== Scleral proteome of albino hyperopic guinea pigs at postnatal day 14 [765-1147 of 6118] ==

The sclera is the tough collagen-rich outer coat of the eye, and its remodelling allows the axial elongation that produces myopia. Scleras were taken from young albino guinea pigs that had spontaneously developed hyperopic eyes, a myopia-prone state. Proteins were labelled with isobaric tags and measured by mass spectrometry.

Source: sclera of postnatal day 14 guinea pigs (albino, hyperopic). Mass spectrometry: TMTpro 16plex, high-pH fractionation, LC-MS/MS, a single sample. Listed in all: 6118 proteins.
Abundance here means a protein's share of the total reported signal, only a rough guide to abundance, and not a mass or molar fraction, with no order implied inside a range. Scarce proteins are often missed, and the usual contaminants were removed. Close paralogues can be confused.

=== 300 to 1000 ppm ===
gene	protein_name
ACAD8	Uncharacterized protein
ACTR1A	Uncharacterized protein
Ambp	Uncharacterized protein
ANXA7	Annexin
AP1M1	MHD domain-containing protein
APPL1	Uncharacterized protein
APRT	Pribosyltran domain-containing protein
ARAP1	Uncharacterized protein
ARL8B	Uncharacterized protein
Asl	Uncharacterized protein
ATP5PD	ATP synthase subunit d, mitochondrial
C7	Uncharacterized protein
CAB39	Uncharacterized protein
CAV1	Caveolin
CD2AP	Uncharacterized protein
CDC37	Uncharacterized protein
CDC42BPB	Uncharacterized protein
Cdh11	Uncharacterized protein
CILP	Ig-like domain-containing protein
CLINT1	Clathrin interactor 1
CNN2	Calponin
COL11A1	Collagen type XI alpha 1 chain
CPNE1	C2 domain-containing protein
CPXM1	F5/8 type C domain-containing protein
Ctsd	Peptidase A1 domain-containing protein
CUL4B	CULLIN_2 domain-containing protein
DDAH2	Uncharacterized protein
DDX21	Uncharacterized protein
DDX5	Uncharacterized protein
DYNC1I2	WD_REPEATS_REGION domain-containing protein
ECHS1	Uncharacterized protein
ECM1	Uncharacterized protein
ECM2	VWFC domain-containing protein
EHD4	EH domain containing 4
EIF2S1	S1 motif domain-containing protein
EIF2S3B	Tr-type G domain-containing protein
EIF3I	Eukaryotic translation initiation factor 3 subunit I
Eif5	W2 domain-containing protein
Eif5a	Eukaryotic translation initiation factor 5A
Eif5b	Tr-type G domain-containing protein
EMC1	EMC1_C domain-containing protein
EML4	Uncharacterized protein
ERAP1	Aminopeptidase
ERP44	Thioredoxin domain-containing protein
ESYT2	Extended synaptotagmin 2
FARSB	B5 domain-containing protein
FGG	Fibrinogen C-terminal domain-containing protein
FLOT2	PHB domain-containing protein
FNDC3A	Uncharacterized protein
GALNT2	Polypeptide N-acetylgalactosaminyltransferase
GDA	Guanine deaminase
GFAP	IF rod domain-containing protein
GPD2	Glycerol-3-phosphate dehydrogenase
GSPT1	Tr-type G domain-containing protein
GULP1	PID domain-containing protein
H0VH41	Niban apoptosis regulator 1
H1F0	H15 domain-containing protein
HEBP1	Uncharacterized protein
HEXB	Uncharacterized protein
Hmgn2	Uncharacterized protein
HOOK3	Calponin-homology (CH) domain-containing protein
HSD17B12	Uncharacterized protein
Hsd17b4	Uncharacterized protein
HSPA4L	Heat shock protein family A (Hsp70) member 4 like
IARS2	Isoleucyl-tRNA synthetase 2, mitochondrial
IDH3G	Isocitrate dehydrogenase
ILF2	Uncharacterized protein
ISOC1	Isochorismatase domain-containing protein
ITIH3	Uncharacterized protein
KLHL41	BTB domain-containing protein
LMCD1	Uncharacterized protein
LOC100732436	Guanine nucleotide-binding protein G(s) subunit alpha
MESD	Uncharacterized protein
NAPA	Uncharacterized protein
Nasp	Nuclear autoantigenic sperm protein
NCAM1	Uncharacterized protein
NDUFA10	NADH dehydrogenase [ubiquinone] 1 alpha subcomplex subunit 10, mitochondrial
Nme1	Nucleoside diphosphate kinase
NPTN	Uncharacterized protein
Nqo1	Flavodoxin_2 domain-containing protein
NUCB2	Uncharacterized protein
NUCKS1	Uncharacterized protein
NUDC	CS domain-containing protein
OLA1	Obg-like ATPase 1
Paics	AIRC domain-containing protein
PDGFRB	Platelet-derived growth factor receptor beta
PDPR	Uncharacterized protein
PDXK	Phos_pyr_kin domain-containing protein
PFAS	Glutamine amidotransferase type-1 domain-containing protein
PHB	PHB domain-containing protein
PLIN3	Perilipin
PLXDC2	PSI domain-containing protein
PROS1	Uncharacterized protein
PSMA3	Proteasome subunit alpha type
PSMA4	Proteasome subunit alpha type
PSMC3	AAA domain-containing protein
PSMD5	Uncharacterized protein
PSME1	Uncharacterized protein
PTN	Uncharacterized protein
PTPN23	Protein tyrosine phosphatase, non-receptor type 23
Q9JK86	Adenosine 5'-phosphosulfate kinase/ATP sulfurylase 2
RALY	RRM domain-containing protein
RPA1	Replication protein A subunit
RPL11	Uncharacterized protein
RPL13A	Uncharacterized protein
Rpl24	TRASH domain-containing protein
Rpl26	KOW domain-containing protein
RPL34	Uncharacterized protein
Rpl7a	Ribosomal_L7Ae domain-containing protein
RPL8	Ribosomal_L2_C domain-containing protein
RPL9	Uncharacterized protein
RPLP2	Uncharacterized protein
RPS19	Uncharacterized protein
Rps8	40S ribosomal protein S8
SERPINB1	SERPIN domain-containing protein
SNRNP70	RRM domain-containing protein
SNX5	Sorting nexin
Sod2	Superoxide dismutase
SORBS2	Uncharacterized protein
SRM	PABS domain-containing protein
SRPRA	SRP54 domain-containing protein
STXBP1	Uncharacterized protein
STXBP3	Uncharacterized protein
SUPT5H	Transcription elongation factor SPT5
SUSD2	Uncharacterized protein
SYNCRIP	Uncharacterized protein
Thumpd1	THUMP domain-containing protein
TNNT1	Uncharacterized protein
TNS3	Uncharacterized protein
TRIM25	Uncharacterized protein
TTC38	Uncharacterized protein
UFL1	UFM1 specific ligase 1
USP14	Ubiquitin carboxyl-terminal hydrolase
Vwf	Uncharacterized protein
YWHAH	14_3_3 domain-containing protein

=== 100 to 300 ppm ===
gene	description
AASS	Uncharacterized protein
ACADSB	Uncharacterized protein
ACADVL	Uncharacterized protein
ACAT2	Uncharacterized protein
ADK	PfkB domain-containing protein
AGO2	Protein argonaute-2
AHCYL1	AdoHcyase_NAD domain-containing protein
AHSA1	Aha1_N domain-containing protein
AK1	Adenylate kinase isoenzyme 1
AKR1C1	Aldo_ket_red domain-containing protein
AKT2	Non-specific serine/threonine protein kinase
ALDH1A2	Aldedh domain-containing protein
AP1B1	AP complex subunit beta
Apf	SERPIN domain-containing protein
APOH	Uncharacterized protein
ARFGAP3	Arf-GAP domain-containing protein
ARPC4	Actin-related protein 2/3 complex subunit 4
ATP6V1B2	Vacuolar proton pump subunit B
BIN1	Bridging integrator 1
BLMH	Uncharacterized protein
BLVRB	NAD(P)-bd_dom domain-containing protein
BPHL	AB hydrolase-1 domain-containing protein
BSG	Uncharacterized protein
BUB3	WD_REPEATS_REGION domain-containing protein
Cacybp	Uncharacterized protein
CAPNS1	Uncharacterized protein
CASC4	Protein GOLM2
CCAR1	SAP domain-containing protein
CCDC47	Uncharacterized protein
CDC5L	Uncharacterized protein
CHCHD3	MICOS complex subunit
CHID1	Glyco_18 domain-containing protein
CHORDC1	Uncharacterized protein
Ckmt1a	Creatine kinase U-type, mitochondrial
CLIP2	Uncharacterized protein
CNN3	Calponin
Cnpy2	Saposin B-type domain-containing protein
COL3A1	Uncharacterized protein
COLGALT1	Uncharacterized protein
COPE	Coatomer subunit epsilon
CORO2B	Coronin
COX4I1	Uncharacterized protein
CRTAP	Uncharacterized protein
Cryab	AlphaB-crystallin
CSRP2	Uncharacterized protein
CTSB	Pept_C1 domain-containing protein
CTSC	Pept_C1 domain-containing protein
CUL5	CULLIN_2 domain-containing protein
CUX1	Cut like homeobox 1
Dab2	PID domain-containing protein
DAG1	Peptidase S72 domain-containing protein
Dbi	ACB domain-containing protein
DBN1	ADF-H domain-containing protein
DBNL	Uncharacterized protein
DCTN3	Uncharacterized protein
DDX19B	Uncharacterized protein
DDX46	Uncharacterized protein
DECR1	Uncharacterized protein
DGKA	Diacylglycerol kinase
DNAJA1	Uncharacterized protein
Dnaja2	Uncharacterized protein
DNM2	Uncharacterized protein
DNPEP	Uncharacterized protein
DOCK9	Dedicator of cytokinesis 9
DPEP1	Dipeptidase
DSTN	ADF-H domain-containing protein
EHD3	Uncharacterized protein
EIF3D	Eukaryotic translation initiation factor 3 subunit D
ELMO2	ELMO domain-containing protein
ENO2	Uncharacterized protein
ENO3	Uncharacterized protein
EPHX1	Epoxide hydrolase
ERLEC1	Uncharacterized protein
F13A1	TGc domain-containing protein
FABP5	E-FABP
FAM114A1	Uncharacterized protein
FARP1	Uncharacterized protein
FBN2	Uncharacterized protein
FETUB	Uncharacterized protein
FLOT1	PHB domain-containing protein
GALM	Aldose 1-epimerase
GART	Trifunctional purine biosynthetic protein adenosine-3
Gatd3a	Glutamine amidotransferase class 1 domain containing 3
GDI1	Rab GDP dissociation inhibitor
GEMIN4	Uncharacterized protein
GLNG	Myoglobin
GLUL	Glutamine synthetase
GMPS	Uncharacterized protein
GNPDA1	Glucosamine-6-phosphate isomerase
Golga2	Uncharacterized protein
GOLGA3	Uncharacterized protein
GPC4	Uncharacterized protein
GPD1L	Glycerol-3-phosphate dehydrogenase
GRB2	Uncharacterized protein
GSTA4	Uncharacterized protein
GUSB	Beta-glucuronidase
HDAC1	Histone deacetylase
HDGFL2	PWWP domain-containing protein
Hexa	Beta-hexosaminidase
HNRNPD	Heterogeneous nuclear ribonucleoprotein D
IDUA	Uncharacterized protein
IMPA1	Inositol-1-monophosphatase
IMPAD1	Golgi-resident adenosine 3',5'-bisphosphate 3'-phosphatase
INF2	Uncharacterized protein
ITGA6	Integrin_alpha2 domain-containing protein
ITIH2	Uncharacterized protein
IVD	Uncharacterized protein
KLKB1	Uncharacterized protein
LETM1	Uncharacterized protein
Lims1	LIM and senescent cell antigen-like-containing domain protein
LIN7C	Protein lin-7 homolog
LOC100720650	SERPIN domain-containing protein
LOC100720960	AA_TRNA_LIGASE_II_ALA domain-containing protein
LOC100721835	Carboxylic ester hydrolase
LOC100723118	Aldo_ket_red domain-containing protein
LOC100723257	Ethylmalonyl-CoA decarboxylase
LOXL1	Uncharacterized protein
LPP	Uncharacterized protein
Lrpprc	PPR_long domain-containing protein
LUZP1	Uncharacterized protein
MAGOH	Uncharacterized protein
MAPK1	Mitogen-activated protein kinase
MATN4	Uncharacterized protein
Mbp	Uncharacterized protein
Mcam	Uncharacterized protein
ME2	Malic enzyme
MIA3	SH3 domain-containing protein
MID1	Uncharacterized protein
MMUT	B12-binding domain-containing protein
Mtap	S-methyl-5'-thioadenosine phosphorylase
MTDH	Uncharacterized protein
MYOM1	Uncharacterized protein
NDUFV1	NADH dehydrogenase [ubiquinone] flavoprotein 1, mitochondrial
NIT2	CN hydrolase domain-containing protein
NOP56	Nop domain-containing protein
NOP58	NOP58 ribonucleoprotein
NT5E	Uncharacterized protein
NUP155	Uncharacterized protein
OPA1	Dynamin-type G domain-containing protein
OXCT1	Succinyl-CoA:3-ketoacid-coenzyme A transferase
PABPC4	Polyadenylate-binding protein
PACSIN2	Uncharacterized protein
PBXIP1	Uncharacterized protein
PDHB	Pyruvate dehydrogenase E1 component subunit beta
PHLDB1	PH domain-containing protein
PI16	SCP domain-containing protein
PPFIBP1	Uncharacterized protein
PPP2CA	Serine/threonine-protein phosphatase
PPP5C	Serine/threonine-protein phosphatase
PPP6C	Serine/threonine-protein phosphatase
PRKAR2A	Uncharacterized protein
PRPF6	Uncharacterized protein
PRRC1	NTPase_I-T domain-containing protein
PRRC2C	BAT2_N domain-containing protein
PSAP	Prosaposin
PSAT1	Phosphoserine aminotransferase
PSMA5	Proteasome subunit alpha type
PSMA7	Proteasome endopeptidase complex
PSMB1	Proteasome subunit beta
PSMC2	AAA domain-containing protein
PSMC5	AAA domain-containing protein
PSMC6	AAA domain-containing protein
PSMD12	PCI domain-containing protein
PSMD6	PCI domain-containing protein
PSMD8	PCI domain-containing protein
PSPC1	Uncharacterized protein
PURB	Purine rich element binding protein B
PXDN	Uncharacterized protein
RAB18	Uncharacterized protein
Rap1b	Uncharacterized protein
RAP1GDS1	Uncharacterized protein
RBBP4	WD_REPEATS_REGION domain-containing protein
RBM25	Uncharacterized protein
RCC2	Uncharacterized protein
RDH5	Uncharacterized protein
RO60	TROVE domain-containing protein
ROBO1	Uncharacterized protein
ROCK1	Rho-associated protein kinase
Rpl10	Ribosomal_L16 domain-containing protein
RPL13	60S ribosomal protein L13
RPL31	Uncharacterized protein
RPS21	40S ribosomal protein S21
RPS6KA3	Ribosomal protein S6 kinase
Rps7	40S ribosomal protein S7
RPS9	S4 RNA-binding domain-containing protein
RRAS	Uncharacterized protein
RUVBL1	RuvB-like helicase
S100a10	S_100 domain-containing protein
SAE1	ThiF domain-containing protein
SAP18	Uncharacterized protein
SART3	Uncharacterized protein
SBDS	Uncharacterized protein
SCARB2	Uncharacterized protein
SCFD1	Uncharacterized protein
SEC13	WD_REPEATS_REGION domain-containing protein
SEC61A1	Plug_translocon domain-containing protein
SEC63	SEC63 homolog, protein translocation regulator
SERBP1	HABP4_PAI-RBP1 domain-containing protein
SERPINE2	SERPIN domain-containing protein
SERPING1	SERPIN domain-containing protein
SGCD	Uncharacterized protein
SH3PXD2B	Uncharacterized protein
SLC25A11	Uncharacterized protein
SLC25A13	Uncharacterized protein
SLC25A4	Uncharacterized protein
SLC38A10	Aa_trans domain-containing protein
SLC44A1	Solute carrier family 44 member 1
SLC4A1	Anion exchange protein
SLC9A3R1	Na(+)/H(+) exchange regulatory cofactor NHE-RF
SMARCA5	Uncharacterized protein
SNX4	PX domain-containing protein
SNX6	Sorting nexin
SPTB	Spectrin beta chain
SRI	Uncharacterized protein
SRP54	Signal recognition particle 54 kDa protein
SRP68	Signal recognition particle subunit SRP68
SRSF7	Uncharacterized protein
STAG1	SCD domain-containing protein
STMN1	Stathmin
STRAP	WD_REPEATS_REGION domain-containing protein
STT3B	Uncharacterized protein
SUCLA2	Succinate--CoA ligase
SUGP2	Uncharacterized protein
SUPT16H	Uncharacterized protein
SYNPO2	PDZ domain-containing protein
TBCD	TFCD_C domain-containing protein
TBL2	WD_REPEATS_REGION domain-containing protein
TCEA1	Uncharacterized protein
TCERG1	Uncharacterized protein
TFG	PB1 domain-containing protein
Tjp2	Uncharacterized protein
TM9SF2	Transmembrane 9 superfamily member
TM9SF3	Transmembrane 9 superfamily member
Tmed7	GOLD domain-containing protein
TMEM109	Uncharacterized protein
Tmpo	LEM-like domain-containing protein
TMSB4Y	Thymosin beta
TOMM34	Uncharacterized protein
TPP2	Uncharacterized protein
TPPP3	Uncharacterized protein
TPT1	Translationally-controlled tumor protein
Txn	Thioredoxin
Vcan	Uncharacterized protein
VPS26A	VPS26, retromer complex component A
VPS29	Vacuolar protein sorting-associated protein 29
VTN	SMB domain-containing protein
XPO7	Exportin 7
YES1	Tyrosine-protein kinase